Bos taurus RBBP4, Histone-binding protein RBBP4

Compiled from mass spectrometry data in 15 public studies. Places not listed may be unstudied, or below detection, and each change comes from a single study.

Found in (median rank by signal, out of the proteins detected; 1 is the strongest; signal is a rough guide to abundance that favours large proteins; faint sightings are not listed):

- testis: #360 of 4400 (1 study)
- submandibular gland: #360 of 3100 (1 study)
- myoblasts: #490 of 4800 (1 study)
- MDBK cells: #420 of 3100 (1 study)
- MDBK cells (Bos taurus with Caprine alphaherpesvirus 1): #460 of 3100 (1 study)
- corpus luteum: #470 of 1700 (1 study)
- anterior pituitary: #730 of 3800 (1 study)
- arcuate nucleus: #800 of 4300 (1 study)
- blastocyst: #660 of 2200 (2 studies, 540 to 780)
- liver: #400 of 720 (1 study)
- rumen wall: #390 of 560 (1 study)
- granulosa cells: #1200 of 4100 (1 study)
- cumulus cells: #870 of 2100 (1 study)
- rumen epithelium: #1300 of 3000 (1 study)
- kidney: #2300 of 5200 (1 study)

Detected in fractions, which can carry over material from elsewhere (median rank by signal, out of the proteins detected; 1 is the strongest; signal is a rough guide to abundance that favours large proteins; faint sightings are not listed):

- endometrium, decellularized extracellular matrix: #550 of 1900 (1 study)

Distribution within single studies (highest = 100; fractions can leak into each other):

- endometrium decellularized extracellular matrix 100, ovarian medulla decellularized extracellular matrix 56, ovarian cortex decellularized extracellular matrix 44, oviduct decellularized extracellular matrix 31

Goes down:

- corpus luteum of German Fleckvieh dairy cows; estrous cycle day 8-12 vs day 5-7: 2.2-fold (n=8)
- primary bovine myoblast lines derived from skeletal muscle and expanded in culture; conventional differentiation medium vs undifferentiated myoblasts in myoblast medium: 2.1-fold (n=2)

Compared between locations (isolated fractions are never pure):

- Bos taurus decellularized extracellular matrix; endometrium vs oviduct: 2.8-fold higher (n=10)